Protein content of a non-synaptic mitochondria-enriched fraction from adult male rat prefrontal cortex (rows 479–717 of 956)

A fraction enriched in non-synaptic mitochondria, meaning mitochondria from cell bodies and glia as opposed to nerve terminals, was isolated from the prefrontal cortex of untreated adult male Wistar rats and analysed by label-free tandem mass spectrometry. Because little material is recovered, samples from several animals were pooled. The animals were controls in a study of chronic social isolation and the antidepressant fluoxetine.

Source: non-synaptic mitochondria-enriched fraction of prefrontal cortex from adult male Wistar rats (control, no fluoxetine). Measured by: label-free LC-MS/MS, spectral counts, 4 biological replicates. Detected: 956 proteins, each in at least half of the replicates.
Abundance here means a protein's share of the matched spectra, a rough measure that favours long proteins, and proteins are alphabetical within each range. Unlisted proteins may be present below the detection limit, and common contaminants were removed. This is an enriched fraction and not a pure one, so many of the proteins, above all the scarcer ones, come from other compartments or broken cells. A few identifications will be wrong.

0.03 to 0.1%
* Acad9, Complex I assembly factor ACAD9, mitochondrial [B1WC61]: known location: mitochondrion
* Acadm, Medium-chain specific acyl-CoA dehydrogenase, mitochondrial [P08503]: known location: mitochondrion
* Acadvl, Very long-chain specific acyl-CoA dehydrogenase, mitochondrial [P45953]: known location: mitochondrion
* Acan, Aggrecan core protein [P07897]: known location: secreted and extracellular space
* Aldh1l1, Cytosolic 10-formyltetrahydrofolate dehydrogenase [P28037]: known location: cytoplasm and cytosol
* Aldh6a1, Methylmalonate-semialdehyde/malonate-semialdehyde dehydrogenase [acylating], mitochondrial [Q02253]: known location: mitochondrion
* Ank3, Ankyrin-3 [O70511]: known location: cytoplasm and cytoskeleton
* Anxa3, Annexin A3 [P14669]
* Anxa6, Annexin A6 [P48037]: known location: cytoplasm and melanosome
* Apeh, Acylamino-acid-releasing enzyme [P13676]: known location: cytoplasm
* Aprt, Adenine phosphoribosyltransferase [P36972]: known location: cytoplasm
* Atp5f1d, ATP synthase F(1) complex subunit delta, mitochondrial [P35434]: known location: mitochondrion
* Atp6v1f, V-type proton ATPase subunit F [P50408]: known location: cytoplasmic vesicle and secretory vesicle
* Auh, Methylglutaconyl-CoA hydratase, mitochondrial [F1LU71]: known location: mitochondrion
* Bcat1, Branched-chain-amino-acid aminotransferase, cytosolic [P54690]: known location: cytoplasm
* Blvra, Biliverdin reductase A [P46844]: known location: cytoplasm and cytosol
* Camk2b, Calcium/calmodulin-dependent protein kinase type II subunit beta [P08413]: known location: sarcoplasmic reticulum membrane and synapse
* Capza1, F-actin-capping protein subunit alpha-1 [B2GUZ5]: known location: cytoplasm and cytoskeleton
* Cat, Catalase [P04762]: known location: peroxisome
* Cd47, Leukocyte surface antigen CD47 [P97829]: known location: cell membrane
* Cd81, CD81 antigen [Q62745]: known location: cell membrane and basolateral cell membrane
* Clta, Clathrin light chain A [P08081]: known location: cytoplasmic vesicle membrane and membrane
* Cntn2, Contactin-2 [P22063]: known location: cell membrane
* Cops8, COP9 signalosome complex subunit 8 [Q6P4Z9]: known location: cytoplasm and nucleus
* Coro1b, Coronin-1B [O89046]: known location: cytoplasm and cytoskeleton
* Cotl1, Coactosin-like protein [B0BNA5]: known location: cytoplasm and cytoskeleton
* Cplx1, Complexin-1 [P63041]: known location: cytoplasm and cytosol
* Crk, Adapter molecule crk [Q63768]: known location: cytoplasm and cell membrane
* Csnk2b, Casein kinase II subunit beta [P67874]: known location: nucleus
* Dbn1, Drebrin [Q07266]: known location: cytoplasm and cell projection
* Dclk1, Serine/threonine-protein kinase DCLK1 [O08875]
* Dcps, m7GpppX diphosphatase [Q8K4F7]: known location: cytoplasm and nucleus
* Ddah2, Putative hydrolase DDAH2 [Q6MG60]: known location: cytoplasm and mitochondrion
* Ddc, Aromatic-L-amino-acid decarboxylase [P14173]
* Ddt, D-dopachrome decarboxylase [P80254]: known location: cytoplasm
* Dlst, Dihydrolipoyllysine-residue succinyltransferase component of 2-oxoglutarate dehydrogenase complex, mitochondrial [Q01205]: known location: mitochondrion and nucleus
* Dnajc5, DnaJ homolog subfamily C member 5 [P60905]: known location: cytoplasm and cytosol
* Dpp6, A-type potassium channel modulatory protein DPP6 [P46101]: known location: cell membrane
* Dpp7, Dipeptidyl peptidase 2 [Q9EPB1]: known location: lysosome and cytoplasmic vesicle
* Dynlrb1, Dynein light chain roadblock-type 1 [P62628]: known location: cytoplasm and cytoskeleton
* Echs1, Enoyl-CoA hydratase, mitochondrial [P14604]: known location: mitochondrion
* Eif2s1, Eukaryotic translation initiation factor 2 subunit 1 [P68101]: known location: cytoplasm and stress granule
* Eif5a, Eukaryotic translation initiation factor 5A-1 [Q3T1J1]: known location: cytoplasm and nucleus
* Enoph1, Enolase-phosphatase E1 [Q5PPH0]: known location: cytoplasm and nucleus
* Enpp6, Glycerophosphocholine cholinephosphodiesterase ENPP6 [B0BND0]: known location: cell membrane
* Epdr1, Mammalian ependymin-related protein 1 [Q5XII0]: known location: lysosome and secreted
* Erp29, Endoplasmic reticulum resident protein 29 [P52555]: known location: endoplasmic reticulum and melanosome
* Fabp5, Fatty acid-binding protein 5 [P55053]: known location: cytoplasm and nucleus
* Fdps, Farnesyl pyrophosphate synthase [P05369]: known location: cytoplasm
* Fhit, Bis(5'-adenosyl)-triphosphatase [Q9JIX3]: known location: cytoplasm and nucleus
* G6pdx, Glucose-6-phosphate 1-dehydrogenase [P05370]: known location: cytoplasm and cytosol
* Gaa, Lysosomal alpha-glucosidase [Q6P7A9]: known location: lysosome
* Gad2, Glutamate decarboxylase 2 [Q05683]: known location: cytoplasm and cytosol
* Glrx3, Glutaredoxin-3 [Q9JLZ1]: known location: cytoplasm and cytosol
* Gna11, Guanine nucleotide-binding protein subunit alpha-11 [Q9JID2]: known location: cell membrane and cytoplasm
* Gpd1, Glycerol-3-phosphate dehydrogenase [NAD(+)], cytoplasmic [O35077]: known location: cytoplasm
* Gps1, COP9 signalosome complex subunit 1 [P97834]: known location: cytoplasm and nucleus
* Gpx1, Glutathione peroxidase 1 [P04041]: known location: cytoplasm and mitochondrion
* Grb2, Growth factor receptor-bound protein 2 [P62994]: known location: nucleus and cytoplasm
* Grk2/Grk3, Beta-adrenergic receptor kinase 1 [P26817]: known location: cytoplasm and cell membrane
* Grpel1, GrpE protein homolog 1, mitochondrial [P97576]: known location: mitochondrion
* Gsr, Glutathione reductase [P70619]: known location: mitochondrion and cytoplasm
* Gstz1, Maleylacetoacetate isomerase [P57113]: known location: cytoplasm
* Hadha, Trifunctional enzyme subunit alpha, mitochondrial [Q64428]: known location: mitochondrion
* Hnrnpa3, Heterogeneous nuclear ribonucleoprotein A3 [Q6URK4]: known location: nucleus
* Hpcal4, Hippocalcin-like protein 4 [P35332]
* Idh3g, Isocitrate dehydrogenase [NAD] subunit gamma 1, mitochondrial [P41565]: known location: mitochondrion
* Itih3, Inter-alpha-trypsin inhibitor heavy chain H3 [Q63416]: known location: secreted
* Ivd, Isovaleryl-CoA dehydrogenase, mitochondrial [P12007]: known location: mitochondrion
* Kif5b, Kinesin-1 heavy chain [Q2PQA9]: known location: cytoplasm and cytoskeleton
* Lin7a, Protein lin-7 homolog A [Q9Z250]: known location: cell membrane and basolateral cell membrane
* Lrpprc, Leucine-rich PPR motif-containing protein, mitochondrial [Q5SGE0]: known location: mitochondrion and nucleus
* Lta4h, Leukotriene A-4 hydrolase [P30349]: known location: cytoplasm
* Madd, MAP kinase-activating death domain protein [O08873]: known location: cell membrane and cytoplasm
* Map1lc3b, Microtubule-associated protein 1 light chain 3 beta [Q62625]: known location: cytoplasmic vesicle and autophagosome membrane
* Map2k2/Map2k1, Dual specificity mitogen-activated protein kinase kinase 2 [P36506]: known location: cytoplasm and membrane
* Map4, Microtubule-associated protein 4 [Q5M7W5]: known location: cytoplasm and cytoskeleton
* Mapre2, Microtubule-associated protein RP/EB family member 2 [Q3B8Q0]: known location: cytoplasm and cytoskeleton
* Mapre3, Microtubule-associated protein RP/EB family member 3 [Q5XIT1]: known location: cytoplasm and cytoskeleton
* Mat1a/Mat2a, S-adenosylmethionine synthase isoform type-1 [P13444]
* Mecr, Enoyl-[acyl-carrier-protein] reductase, mitochondrial [Q9Z311]: known location: mitochondrion and cytoplasm
* Mif, Macrophage migration inhibitory factor [P30904]: known location: secreted and cytoplasm
* Myg1, MYG1 exonuclease [Q641W2]: known location: nucleus and nucleoplasm
* Nap1l1, Nucleosome assembly protein 1-like 1 [Q9Z2G8]: known location: nucleus and melanosome
* Naxd, ATP-dependent (S)-NAD(P)H-hydrate dehydratase [D4AAT7]: known location: mitochondrion
* Ncs1, Neuronal calcium sensor 1 [P62168]: known location: Golgi and postsynaptic density
* Ndufs1, NADH-ubiquinone oxidoreductase 75 kDa subunit, mitochondrial [Q66HF1]: known location: mitochondrion
* Nherf1, Na(+)/H(+) exchange regulatory cofactor NHE-RF1 [Q9JJ19]: known location: cytoplasm and apical cell membrane
* Nit1, Deaminated glutathione amidase [Q7TQ94]: known location: mitochondrion and cytoplasm
* Nucb1, Nucleobindin-1 [Q63083]: known location: Golgi and cytoplasm
* Nudt3, Diphosphoinositol polyphosphate phosphohydrolase 1 [Q566C7]: known location: cytoplasm and nucleus
* Ola1, Obg-like ATPase 1 [A0JPJ7]: known location: cytoplasm and nucleus
* P3h2, Prolyl 3-hydroxylase 2 [Q4KLM6]: known location: endoplasmic reticulum and sarcoplasmic reticulum
* Pacs1, Phosphofurin acidic cluster sorting protein 1 [O88588]: known location: Golgi
* Pafah1b2, Platelet-activating factor acetylhydrolase IB subunit alpha2 [O35264]: known location: cytoplasm
* Pclo, Protein piccolo [Q9JKS6]: known location: presynaptic active zone
* Pcmt1, Protein-L-isoaspartate(D-aspartate) O-methyltransferase [P22062]: known location: cytoplasm and cytosol
* Pdcd6ip, Programmed cell death 6-interacting protein [Q9QZA2]: known location: cytoplasm and cytosol
* Pde1b, Dual specificity calcium/calmodulin-dependent 3',5'-cyclic nucleotide phosphodiesterase 1B [Q01066]: known location: cytoplasm and cytosol
* Pea15, Astrocytic phosphoprotein PEA-15 [Q5U318]: known location: cytoplasm
* Pepd, Xaa-Pro dipeptidase [Q5I0D7]
* Phyhip, Phytanoyl-CoA hydroxylase-interacting protein [Q568Z9]
* Phyhipl, Phytanoyl-CoA hydroxylase-interacting protein-like [Q6AYN4]
* Pip4k2b, Phosphatidylinositol 5-phosphate 4-kinase type-2 beta [O88377]: known location: endoplasmic reticulum and cell membrane
* Ppfia3, Liprin-alpha-3 [Q91Z79]: known location: cytoplasm and cytoplasmic vesicle
* Ppid, Peptidyl-prolyl cis-trans isomerase D [Q6DGG0]: known location: cytoplasm and nucleus
* Ppm1e, Protein phosphatase 1E [Q80Z30]: known location: nucleus and cytoplasm
* Ppme1, Protein phosphatase methylesterase 1 [Q4FZT2]
* Prkar1a, cAMP-dependent protein kinase type I-alpha regulatory subunit [P09456]: known location: cell membrane
* Prkcb, Protein kinase C beta type [P68403]: known location: cytoplasm and nucleus
* Prrt2, Proline-rich transmembrane protein 2 [D3ZFB6]: known location: cell membrane and presynaptic cell membrane
* Psma4, Proteasome subunit alpha type-4 [P21670]: known location: cytoplasm and nucleus
* Psmb4, Proteasome subunit beta type-4 [P34067]: known location: cytoplasm and nucleus
* Psmb6, Proteasome subunit beta type-6 [P28073]: known location: cytoplasm and nucleus
* Psmc2, 26S proteasome regulatory subunit 7 [Q63347]: known location: cytoplasm
* Psmc4, 26S proteasome regulatory subunit 6B [Q63570]: known location: cytoplasm and nucleus
* Psmc5, 26S proteasome regulatory subunit 8 [P62198]: known location: cytoplasm and nucleus
* Rap2b, Ras-related protein Rap-2b [P61227]: known location: recycling endosome membrane
* Rock2/Rock1, Rho-associated protein kinase 2 [Q62868]: known location: cytoplasm and cell membrane
* Rogdi, Protein rogdi homolog [Q4V7D2]: known location: nucleus and presynapse
* Rph3a/Doc2b, Rabphilin-3A [P47709]: known location: cytoplasmic vesicle and secretory vesicle
* Rpl13a, Large ribosomal subunit protein uL13 [P35427]: known location: cytoplasm
* Rpl15, Large ribosomal subunit protein eL15 [P61314]: known location: cytoplasm
* Rpl18, Large ribosomal subunit protein eL18 [P12001]: known location: cytoplasm and cytosol
* Rpl3, Large ribosomal subunit protein uL3 [P21531]: known location: nucleus and nucleolus
* Rpl7, Large ribosomal subunit protein uL30 [P05426]: known location: cytoplasm
* Rpl7a, Large ribosomal subunit protein eL8 [P62425]: known location: cytoplasm
* Rpl8, Large ribosomal subunit protein uL2 [P62919]: known location: cytoplasm
* Rps14, Small ribosomal subunit protein uS11 [P13471]: known location: cytoplasm and nucleus
* Rps16, Small ribosomal subunit protein uS9 [P62250]: known location: cytoplasm and nucleus
* Rps18, Small ribosomal subunit protein uS13 [P62271]: known location: cytoplasm
* Rps20, Small ribosomal subunit protein uS10 [P60868]: known location: cytoplasm
* Rps25, Small ribosomal subunit protein eS25 [P62853]: known location: cytoplasm
* Rps3a, Small ribosomal subunit protein eS1 [P49242]: known location: cytoplasm and nucleus
* Rps4x, Small ribosomal subunit protein eS4 [P62703]: known location: cytoplasm and nucleus
* Rps7, Small ribosomal subunit protein eS7 [P62083]: known location: cytoplasm and cytoskeleton
* Rps9, Small ribosomal subunit protein uS4 [P29314]: known location: cytoplasm and nucleus
* Selenbp1, Methanethiol oxidase [Q8VIF7]: known location: nucleus and cytoplasm
* Septin8, Septin-8 [B0BNF1]: known location: cytoplasm and cytoskeleton
* Sgip1, SH3-containing GRB2-like protein 3-interacting protein 1 [P0DJJ3]: known location: membrane and clathrin-coated pit
* Slc17a7/Slc17a1/Slc17a8/…, Vesicular glutamate transporter 1 [Q62634]: known location: cytoplasmic vesicle and secretory vesicle
* Slc25a4, ADP/ATP translocase 1 [Q05962]: known location: mitochondrion and membrane
* Slc3a2, Amino acid transporter heavy chain SLC3A2 [Q794F9]: known location: apical cell membrane and cell membrane
* Sptbn2, Spectrin beta chain, non-erythrocytic 2 [Q9QWN8]: known location: cytoplasm and cytoskeleton
* Suclg1, Succinate--CoA ligase [ADP/GDP-forming] subunit alpha, mitochondrial [P13086]: known location: mitochondrion
* Syt12, Synaptotagmin-12 [P97610]: known location: cytoplasmic vesicle and secretory vesicle
* Tmod2, Tropomodulin-2 [P70566]: known location: cytoplasm and cytoskeleton
* Tpp2, Tripeptidyl-peptidase 2 [Q64560]: known location: cytoplasm and nucleus
* Trappc3, Trafficking protein particle complex subunit 3 [Q5U1Z2]: known location: Golgi and endoplasmic reticulum
* Trim2, Tripartite motif-containing protein 2 [D3ZQG6]
* Tst, Thiosulfate sulfurtransferase [P24329]: known location: mitochondrion
* Ttyh1, Protein tweety homolog 1 [P0C5X8]: known location: cell membrane
* Tuba1b, Tubulin alpha-1B chain [Q6P9V9]: known location: cytoplasm and cytoskeleton
* Vars1, Valine--tRNA ligase [Q04462]
* Vdac1, Non-selective voltage-gated ion channel VDAC1 [Q9Z2L0]: known location: mitochondrion and cell membrane
* Wasf1, Actin-binding protein WASF1 [Q5BJU7]: known location: cytoplasm and cytoskeleton

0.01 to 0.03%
* Abi1, Abl interactor 1 [Q9QZM5]: known location: cytoplasm and nucleus
* Abr, Active breakpoint cluster region-related protein [A0A0G2JTR4]: known location: cell projection and dendritic spine
* Acsf2, Medium-chain acyl-CoA ligase ACSF2, mitochondrial [Q499N5]: known location: mitochondrion
* Adgrl1, Adhesion G protein-coupled receptor L1 [O88917]: known location: cell membrane and cell projection
* Adh5, Alcohol dehydrogenase class-3 [P12711]: known location: cytoplasm
* Adk, Adenosine kinase [Q64640]: known location: nucleus
* Alad, Delta-aminolevulinic acid dehydratase [P06214]: known location: cytoplasm and cytosol
* Anxa2, Annexin A2 [Q07936]: known location: secreted and extracellular space
* Ap3m1/Ap3m2, AP-3 complex subunit mu-1 [P53676]: known location: Golgi and cytoplasmic vesicle membrane
* Arl3, ADP-ribosylation factor-like protein 3 [P37996]: known location: Golgi and cytoplasm
* Arpc5l, Actin-related protein 2/3 complex subunit 5-like protein [A1L108]: known location: cytoplasm and cytoskeleton
* Camk2g, Calcium/calmodulin-dependent protein kinase type II subunit gamma [P11730]: known location: sarcoplasmic reticulum membrane
* Canx, Calnexin [P35565]: known location: endoplasmic reticulum and mitochondrion
* Cdh2, Cadherin-2 [Q9Z1Y3]: known location: cell membrane and sarcolemma
* Clu, Clusterin [P05371]: known location: secreted and nucleus
* Cops2, COP9 signalosome complex subunit 2 [P61203]: known location: cytoplasm and nucleus
* Cryl1, Lambda-crystallin homolog [Q811X6]: known location: cytoplasm
* Csrp1, Cysteine and glycine-rich protein 1 [P47875]: known location: nucleus
* Cst3, Cystatin-C [P14841]: known location: secreted
* Dynll1, Dynein light chain 1, cytoplasmic [P63170]: known location: cytoplasm and cytoskeleton
* Eipr1, EARP and GARP complex-interacting protein 1 [Q5PPK9]: known location: Golgi
* Elob, Elongin-B [P62870]: known location: nucleus
* Epn1/Epn3, Epsin-1 [O88339]: known location: cytoplasm and cell membrane
* Farsa, Phenylalanine--tRNA ligase alpha subunit [Q505J8]: known location: cytoplasm
* Fbxo7, F-box only protein 7 [Q68FS3]: known location: cytoplasm and nucleus
* Fdxr, NADPH:adrenodoxin oxidoreductase, mitochondrial [P56522]: known location: mitochondrion
* Gas7, Growth arrest-specific protein 7 [O55148]: known location: cytoplasm
* Gpt, Alanine aminotransferase 1 [P25409]: known location: cytoplasm
* Gsta4, Glutathione S-transferase alpha-4 [P14942]: known location: cytoplasm
* H4c2, Histone H4 [P62804]: known location: nucleus and chromosome
* Hadh, Hydroxyacyl-coenzyme A dehydrogenase, mitochondrial [Q9WVK7]: known location: mitochondrion
* Hmgb1, High mobility group protein B1 [P63159]: known location: nucleus and cytoplasm
* Hspa1a/Hspa1b, Heat shock 70 kDa protein 1A [P0DMW0]: known location: cytoplasm and nucleus
* Isoc1, Isochorismatase domain-containing protein 1 [Q6I7R3]
* Itpa, Inosine triphosphate pyrophosphatase [D3ZW55]: known location: cytoplasm
* Kif2b/Kif2a, Kinesin-like protein KIF2B [Q5XI51]: known location: cytoplasm and cytoskeleton
* Lancl1, Glutathione S-transferase LANCL1 [Q9QX69]: known location: cytoplasm and cell membrane
* Myl3/Myl6, Myosin light chain 3 [P16409]
* Naga, Alpha-N-acetylgalactosaminidase [Q66H12]: known location: lysosome
* Ndufv2, NADH dehydrogenase [ubiquinone] flavoprotein 2, mitochondrial [P19234]: known location: mitochondrion
* Nptx1, Neuronal pentraxin-1 [P47971]: known location: secreted and cytoplasmic vesicle
* Nqo1, NAD(P)H dehydrogenase [quinone] 1 [P05982]: known location: cytoplasm and cytosol
* Nras, GTPase NRas [Q04970]: known location: cell membrane and Golgi
* Nutf2, Nuclear transport factor 2 [P61972]: known location: cytoplasm and cytosol
* Ogt, UDP-N-acetylglucosamine--peptide N-acetylglucosaminyltransferase 110 kDa subunit [P56558]: known location: cytoplasm and nucleus
* Osbpl1a, Oxysterol-binding protein-related protein 1 [Q8K4M9]: known location: late endosome
* Pacsin2, Protein kinase C and casein kinase substrate in neurons 2 protein [Q9QY17]: known location: cytoplasm and cytoskeleton
* Pfdn2, Prefoldin subunit 2 [B0BN18]: known location: nucleus and cytoplasm
* Pip4k2a, Phosphatidylinositol 5-phosphate 4-kinase type-2 alpha [Q9R0I8]: known location: cell membrane and nucleus
* Pip4k2c, Phosphatidylinositol 5-phosphate 4-kinase type-2 gamma [O88370]: known location: endoplasmic reticulum and cytoplasm
* Pip5k1a/Pip5k1c, Phosphatidylinositol 4-phosphate 5-kinase type-1 alpha [D3ZSI8]: known location: cell membrane and cytoplasm
* Pld3, 5'-3' exonuclease PLD3 [Q5FVH2]: known location: endoplasmic reticulum and lysosome
* Ppib, Peptidyl-prolyl cis-trans isomerase B [P24368]: known location: endoplasmic reticulum and melanosome
* Prkacb, cAMP-dependent protein kinase catalytic subunit beta [P68182]: known location: cytoplasm and cell membrane
* Psmd13, 26S proteasome non-ATPase regulatory subunit 13 [B0BN93]
* Ptges3, Prostaglandin E synthase 3 [P83868]: known location: cytoplasm
* Ptk2b, Protein-tyrosine kinase 2-beta [P70600]: known location: cytoplasm and perinuclear region
* Rack1, Small ribosomal subunit protein RACK1 [P63245]: known location: cell membrane and cytoplasm
* Rlc-a/Myl12b, Myosin regulatory light chain RLC-A [P13832]
* Rpl10a, Large ribosomal subunit protein uL1 [P62907]: known location: cytoplasm
* Rpl14, Large ribosomal subunit protein eL14 [Q63507]: known location: cytoplasm
* Rpl26, Large ribosomal subunit protein uL24 [P12749]: known location: cytoplasm
* Rpl30, Large ribosomal subunit protein eL30 [P62890]: known location: cytoplasm
* Rplp2, Large ribosomal subunit protein P2 [P02401]
* Rps13, Small ribosomal subunit protein uS15 [P62278]: known location: cytoplasm and nucleus
* Rps2, Small ribosomal subunit protein uS5 [P27952]: known location: cytoplasm and nucleus
* Rps24, Small ribosomal subunit protein eS24 [P62850]: known location: cytoplasm and nucleus
* Rps3, Small ribosomal subunit protein uS3 [P62909]: known location: cytoplasm and nucleus
* Rtcb, RNA-splicing ligase RtcB homolog [Q6AYT3]: known location: nucleus and cytoplasm
* Septin9, Septin-9 [Q9QZR6]: known location: cytoplasm and cytoskeleton
* Sh3gl1, Endophilin-A2 [O35964]: known location: cytoplasm and early endosome membrane
* Sparcl1, SPARC-like protein 1 [P24054]: known location: secreted and extracellular space
* Srcin1, SRC kinase signaling inhibitor 1 [Q9QXY2]: known location: cytoplasm and cytoskeleton
* Stx7, Syntaxin-7 [O70257]: known location: early endosome membrane
* Stxbp5, Syntaxin-binding protein 5 [Q9WU70]: known location: cytoplasm and cell membrane
* Syngr1, Synaptogyrin-1 [Q62876]: known location: cytoplasmic vesicle and secretory vesicle
* Synpo, Synaptopodin [Q9Z327]: known location: cytoplasm and cytoskeleton
* Uba3, NEDD8-activating enzyme E1 catalytic subunit [Q99MI7]
* Uba5, Ubiquitin-like modifier-activating enzyme 5 [Q5M7A4]: known location: cytoplasm and nucleus
* Vdac2, Non-selective voltage-gated ion channel VDAC2 [P81155]: known location: mitochondrion and membrane
* Vps26a, Vacuolar protein sorting-associated protein 26A [Q6AY86]: known location: cytoplasm and endosome membrane
* Vps29, Vacuolar protein sorting-associated protein 29 [B2RZ78]: known location: cytoplasm and membrane
* Wbp2, WW domain-binding protein 2 [Q8R478]: known location: cytoplasm and nucleus